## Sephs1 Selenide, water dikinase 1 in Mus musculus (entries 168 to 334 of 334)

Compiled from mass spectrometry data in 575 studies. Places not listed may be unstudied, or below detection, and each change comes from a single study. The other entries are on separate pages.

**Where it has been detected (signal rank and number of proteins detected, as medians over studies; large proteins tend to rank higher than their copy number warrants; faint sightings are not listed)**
* mesangial cells  no. 1700 of 3500 (1 study)
* embryo  no. 2100 of 5400 (2 studies, 1600 to 2600)
* podocytes  no. 2100 of 5500 (2 studies, 2100 to 2200)
* liver sinusoidal endothelial cells  no. 2300 of 6500 (1 study)
* late 2-cell embryo  no. 2100 of 5200 (2 studies, 2000 to 2200)
* kidney (Mus musculus with Mouse kidney parvovirus)  no. 1300 of 2100 (1 study)
* spinal cord macrophages  no. 2700 of 8400 (1 study)
* naive CD4+ T cells  no. 1700 of 3500 (4 studies, 460 to 2600)
* late 1-cell embryo  no. 2100 of 5200 (2 studies)
* C2C12 myotubes  no. 2200 of 5400 (2 studies, 2000 to 2300)
* adipose tissue  no. 2400 of 6500 (1 study)
* hepatocytes  no. 2100 of 5300 (4 studies, 1500 to 3800)
* distal colon  no. 2300 of 6000 (1 study)
* lung tumor  no. 2100 of 5000 (2 studies, 1100 to 3100)
* kidney medullary cells  no. 1900 of 4200 (1 study)
* dentate gyrus  no. 2000 of 4700 (1 study)
* proximal colon  no. 2300 of 5900 (1 study)
* paw skin  no. 2500 of 6900 (2 studies, 2100 to 2800)
* forebrain excitatory neurons  no. 2000 of 4700 (1 study)
* KP-1 cells  no. 1800 of 3600 (1 study)
* Pfa1 embryonic fibroblasts  no. 1300 of 1900 (1 study)
* ileum  no. 2400 of 6100 (1 study)
* MII oocytes  no. 2200 of 5200 (2 studies)
* olfactory bulb  no. 1800 of 3600 (3 studies, 1200 to 3300)
* synovial fluid cells  no. 1700 of 3100 (1 study)
* BMA3.1A7 cells  no. 2300 of 5500 (1 study)
* pancreatic cancer organoids  no. 2200 of 5100 (1 study)
* full-grown oocytes  no. 1900 of 3800 (2 studies, 1800 to 2100)
* glomerular endothelial cells  no. 2000 of 4000 (1 study)
* Y1 cells  no. 1800 of 3400 (1 study)
* tibialis anterior muscle  no. 1700 of 2800 (1 study)
* osteoclasts  no. 1800 of 3400 (1 study)
* AML12 cells  no. 2000 of 4100 (3 studies, 2000 to 2100)
* pancreatic ductal adenocarcinoma xenograft (Homo sapiens with Mus musculus)  no. 1700 of 2800 (1 study)
* MPC3 cells  no. 1600 of 2500 (1 study)
* ML-1 cells  no. 2700 of 7000 (1 study)
* testis  no. 2600 of 6600 (6 studies, 1200 to 4100)
* MIN6 cells  no. 2900 of 8300 (1 study)
* lens  no. 1800 of 3100 (2 studies, 1500 to 2100)
* right ventricle  no. 2300 of 4900 (3 studies, 1900 to 3200)
* brown adipose tissue  no. 2400 of 5300 (7 studies, 850 to 3500)
* midbrain  no. 2300 of 5100 (1 study)
* fetal liver HSPCs  no. 2000 of 3800 (1 study)
* leukemia stem cells  no. 2500 of 6100 (2 studies, 1500 to 3600)
* skin fibroblasts  no. 2400 of 5400 (1 study)
* cardiomyocytes  no. 2500 of 5800 (2 studies, 2500 to 2600)
* heart  no. 2200 of 4600 (17 studies, middle half 1900 to 2700)
* sperm  no. 2200 of 4600 (2 studies, 1900 to 2600)
* spinal cord stem cell cultures  no. 2300 of 4900 (1 study)
* sciatic nerve  no. 2500 of 5500 (6 studies, 1400 to 3700)
* bone marrow neutrophils  no. 2100 of 4000 (3 studies, 1900 to 2200)
* J774A.1 cells  no. 2600 of 5900 (1 study)
* back skin  no. 2000 of 3600 (1 study)
* mIMCD-3 cells  no. 2400 of 5100 (2 studies, 1400 to 3500)
* heart infarct border zone  no. 1800 of 2900 (1 study)
* round spermatids  no. 2600 of 6100 (2 studies, 2600 to 2700)
* alveolar type 2 cells  no. 2100 of 3700 (1 study)
* cortex  no. 2500 of 5400 (2 studies, 2400 to 2700)
* cortico-hippocampal neurons  no. 2100 of 3800 (1 study)
* lymph node fibroblastic reticular cells  no. 1800 of 2800 (1 study)
* hepatoma cells  no. 3200 of 8600 (1 study)
* granulosa cells  no. 2000 of 3200 (1 study)
* LLC cells  no. 2600 of 5500 (1 study)
* colon epithelial cells  no. 2700 of 5800 (4 studies, 1600 to 4600)
* liver-recruited macrophages  no. 2400 of 4600 (1 study)
* B16 cells  no. 2700 of 5600 (1 study)
* spermatocytes  no. 3000 of 7000 (1 study)
* blood basophils  no. 2200 of 3700 (1 study)
* subcutaneous adipose tissue  no. 2800 of 6200 (2 studies, 2000 to 3600)
* brain  no. 2800 of 5800 (25 studies, middle half 2300 to 3400)
* cecum  no. 2400 of 4200 (1 study)
* left ventricle  no. 2600 of 4900 (4 studies, 1700 to 3000)
* oocytes  no. 2300 of 3900 (3 studies, 1300 to 2600)
* cerebral cortex  no. 3000 of 6500 (8 studies, middle half 2200 to 3800)
* corpus callosum  no. 2700 of 5100 (2 studies, 2600 to 2900)
* MEF cells  no. 2700 of 5100 (1 study)
* hippocampus  no. 3000 of 6000 (17 studies, middle half 2500 to 3500)
* hypothalamus  no. 3000 of 6300 (5 studies, 970 to 4000)
* nucleus accumbens  no. 2800 of 5400 (1 study)
* visceral adipose tissue  no. 3200 of 6300 (2 studies, 2700 to 3700)
* hippocampal CA pyramidal cell layer  no. 2500 of 3800 (1 study)
* primary neurons  no. 3900 of 9200 (1 study)
* frontal cortex  no. 3000 of 5400 (2 studies, 2200 to 3900)
* heart left ventricle  no. 2700 of 4200 (1 study)
* induced regulatory T cells  no. 2600 of 3800 (1 study)
* bone marrow inflammatory monocytes  no. 3500 of 6700 (1 study)
* left atrium  no. 3200 of 5500 (1 study)
* peritoneal mast cells  no. 3000 of 4700 (1 study)
* right atrium  no. 3300 of 5500 (1 study)
* thoracic aorta  no. 4000 of 7900 (1 study)
* cancer-associated fibroblasts  no. 3300 of 5500 (1 study)
* CGR8 cells  no. 3500 of 6000 (1 study)
* prefrontal cortex  no. 3600 of 6300 (2 studies)
* diaphragm  no. 3600 of 6100 (1 study)
* striatum  no. 3900 of 6500 (5 studies, 2500 to 5900)
* thalamus  no. 4700 of 8800 (1 study)

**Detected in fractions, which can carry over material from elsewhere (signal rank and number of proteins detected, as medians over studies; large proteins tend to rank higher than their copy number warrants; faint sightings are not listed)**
* cortical cultures, culture medium (Mus musculus with Human alphaherpesvirus 1)  no. 500 of 2600 (1 study)
* cortical cultures, culture medium  no. 540 of 2500 (1 study)
* bone marrow neutrophils, neutrophil extracellular traps  no. 870 of 4600 (1 study)
* embryonic stem cells, nucleus  no. 1100 of 6700 (1 study)
* bone marrow neutrophils, neutrophil extracellular traps (Mus musculus with SFTS virus)  no. 890 of 4200 (1 study)
* brain microvessels, microvascular fragments  no. 1400 of 9100 (1 study)
* C2C12 cells, cytoplasm  no. 1200 of 6900 (1 study)
* bone marrow, cytoplasm  no. 1300 of 7300 (1 study)
* embryonic stem cells, chromatin  no. 1400 of 7900 (1 study)
* lung, nuclear extract  no. 1500 of 7400 (1 study)
* gonadal white adipocytes, culture medium  no. 1600 of 6900 (1 study)
* bone marrow, membranes  no. 1800 of 8500 (1 study)
* liver, nuclear extract  no. 1700 of 6500 (1 study)
* kidney, nuclear extract  no. 1800 of 7200 (1 study)
* liver, cytoplasm  no. 2000 of 6600 (1 study)

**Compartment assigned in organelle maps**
* cytoplasm (UniProt gives cell membrane and nucleus)  liver
* nuclear chromatin  E14TG2a cells
* chromatin  E14TG2a cells

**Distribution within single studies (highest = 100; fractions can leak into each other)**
* thymus 100, spleen 85, lung 33, kidney 11
* blastocyst 100, morula 62, 4-cell embryo 56, 8-cell embryo 52, down to MII oocytes 46
* microglia 100, BV-2 cells 50, cultured microglia 34
* liver 100, small intestine 86, large intestine 83, kidney 81, down to brain 32
* fractions of neural stem cells: cytosol 100, whole 53, nucleus 26
* cerebellum 100, olfactory bulb 78, septum 60, hippocampus 56, down to striatum 50
* fractions of 4T1 cells: large extracellular vesicles 100, 2800 g pellet 92, small extracellular vesicles 30, blebbisomes 28, down to motile vesicles 17

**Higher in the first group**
* secreted proteins in concentrated culture supernatant of mouse 9091 pancreatic cancer cells | trametinib plus nintedanib (3 days) vs untreated | 2.7-fold (n=3)
* secreted proteins in concentrated culture supernatant of mouse 9091 pancreatic cancer cells | trametinib plus nintedanib (7 days) vs untreated | 2.9-fold (n=3)
* blastocysts from C57BL/6J female x PWK/PhJ male mice, cultured in vitro from 8-cell embryos vs full-grown oocytes of C57BL/6J female mice | blastocyst vs full-grown oocyte | 5.1-fold (n=2)
* mouse embryonic stem cells (E14TG2a) differentiated towards epiblast-like cells | 48 h of epiblast-like cell induction vs untreated | 1.8-fold (n=4)
* mouse embryonic stem cells (E14TG2a) differentiated towards epiblast-like cells | 72 h of epiblast-like cell induction vs untreated | 1.8-fold (n=4)
* kidney of adult mice | unilateral ureteral obstruction vs sham operation | 1.7-fold (n=5)
* cultured primary mouse mast cells | IgE, IL-4 and IL-33 vs untreated | 1.9-fold (n=4)
* oocyte-like cells (mini-oocytes) induced in culture from mouse embryonic stem cells vs fully grown oocytes collected from ovaries of mice | 4F mini-oocytes (day 21) vs in vivo fully grown oocytes | 2.3-fold (n=3)
* oocyte-like cells (mini-oocytes) induced in culture from mouse embryonic stem cells vs fully grown oocytes collected from ovaries of mice | 8F mini-oocytes (day 21) vs in vivo fully grown oocytes | 2.3-fold (n=3)
* right ventricle of mice | Pkp2 conditional knockout vs control | 1.3-fold (n=5)

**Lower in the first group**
* primary B cells from mouse lymph nodes, activated in culture | LPS + IL-4 stimulation vs naive | 1.9-fold (n=3)
* primary B cells from mouse lymph nodes | activated vs naive | 2.1-fold (n=3)
* CD19+ B cells sorted from lymph nodes of adult C57BL/6 mice | LPS and IL-4 (24 h) vs naive | 1.8-fold (n=3)
* B cells purified from lymph nodes of adult C57BL/6 mice | anti-CD40 (40 h) vs naive | 1.5-fold (n=3)
* B cells purified from lymph nodes of adult C57BL/6 mice | anti-CD40 + IL-4 (40 h) vs naive | 2.4-fold (n=3)
* B cells purified from lymph nodes of adult C57BL/6 mice | anti-IgM (40 h) vs naive | 2.1-fold (n=3)
* B cells purified from lymph nodes of adult C57BL/6 mice | anti-IgM + anti-CD40 (40 h) vs naive | 2.1-fold (n=3); this study has 2 more such comparisons
* membrane fraction of bone marrow cells from INR leukemic mice co-cultured with bone marrow endothelial cells | Compound 27 Elovl1 inhibitor (7 days) vs vehicle | 2-fold (n=3)
* brain of C57BL/6J mice | 4 weeks vs 1 week of age | 1.6-fold (n=9)
* CD8+ T cells from wild-type mice | CD3/CD28 stimulation for 48 h vs not stimulated, Foxk1 knockout | 2-fold (n=4)
* EpCAM+ colonic epithelial cells sorted from distal colon of C57BL/6 mice | wild-type C. rodentium-attached cells (6 dpi) vs uninfected | 2.2-fold (n=3)
* EpCAM+ colonic epithelial cells sorted from distal colon of C57BL/6 mice | CRM12 C. rodentium-attached cells (6 dpi) vs uninfected | 2.3-fold (n=3)
* mouse embryonic fibroblasts and early iPSC colonies during reprogramming with Yamanaka factors | CYLD-deficient vs wild-type, day 4 of reprogramming | 2.3-fold (n=3)
* mouse embryonic fibroblasts and early iPSC colonies during reprogramming with Yamanaka factors | day 3 vs day 0 of reprogramming, wild-type | 1.8-fold (n=3)
* mouse embryonic fibroblasts and early iPSC colonies during reprogramming with Yamanaka factors | day 3 vs day 0 of reprogramming, CYLD-deficient | 1.5-fold (n=3)
* intestinal epithelial cells isolated from the colon of mice | wild-type Citrobacter rodentium infection vs uninfected | 1.6-fold (n=2)
* mouse embryonic fibroblast (MEF) cells | osmotic stress (sucrose 450 mosm/L, 24 h) vs control medium, both mock transfected | 2-fold (n=5)
* mouse NIH-3T3 fibroblasts | valinomycin with oleic acid vs valinomycin alone | 1.5-fold (n=3)
* flow-sorted splenic CD4+ T cells from Plasmodium chabaudi-infected mice at day 6 of infection | activated (CD11a-positive) vs control (CD11a-negative) CD4+ T cells, in wild-type mice | 1.6-fold (n=3)

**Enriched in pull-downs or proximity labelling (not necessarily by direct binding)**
* immunoprecipitates from brain hemispheres of newborn (P0) mice | anti-MYT1L pull-down vs IgG control, in heterozygous Myt1l mutant mice | 11-fold (n=3)
* immunoprecipitates from brain hemispheres of newborn (P0) mice | anti-MYT1L pull-down vs IgG control, in homozygous Myt1l mutant mice | 9-fold (n=3)
* benzonase-treated chromatin immunoprecipitates from formaldehyde-crosslinked liver of C57BL/6N mice | PROX1 pull-down vs IgG control, with benzonase | quantified only in PROX1 (n=4)
* chromatin immunoprecipitates from formaldehyde-crosslinked liver of C57BL/6N mice | PROX1 pull-down vs IgG control | quantified only in PROX1 (n=4)

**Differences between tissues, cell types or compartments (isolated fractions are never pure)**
* extracellular vesicles from mouse 4T1 breast cancer cells | MoVes vs large EVs | 6.6-fold lower (n=3)
* Mus musculus | isolated brain endothelial cells vs full brain tissue | 2.5-fold higher (n=4)
* Mus musculus | cerebellum vs frontal cortex | 1.9-fold higher (n=8)
* Mus musculus | GFP-positive interneurons vs GFP-negative cells, both sham | 1.9-fold higher (n=6)
* Mus musculus | dentate gyrus granule cells vs CA pyramidal cells | 2.6-fold higher (n=2)
* Mus musculus nuclear extract | kidney vs liver, ZT10 | 1.8-fold lower (n=3)
* Mus musculus | lung vs kidney | 2.7-fold higher (n=3)
* Mus musculus nuclear extract | lung vs liver, ZT7 | 1.9-fold higher (n=3)
* mouse neural stem cells | nucleus vs whole cell input | 2.1-fold lower (n=4)
* mouse neural stem cells | nucleus vs cytosol | 4-fold lower (n=4)
* Mus musculus | sorted mast cells vs total peritoneal exudate cells | 1.9-fold lower (n=6)
* Mus musculus T-cell blasts | TIS vs parental cell lysate | 3.3-fold lower (n=3)
* Mus musculus T-cell blasts | exosomes vs parental cell lysate | 1.7-fold lower (n=3)